# TG 14:1_14:1_16:1

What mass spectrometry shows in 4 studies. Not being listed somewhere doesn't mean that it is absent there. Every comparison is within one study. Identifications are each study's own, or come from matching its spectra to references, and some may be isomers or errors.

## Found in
CMT27 cells (Canis lupus familiaris) — 1 study
OSA8 cells (Canis lupus familiaris) — 1 study
head (Drosophila melanogaster) — 1 study
ear skin (Mus musculus) — 1 study

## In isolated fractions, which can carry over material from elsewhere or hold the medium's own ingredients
skeletal muscle, mitochondria (Mus musculus) — 1 study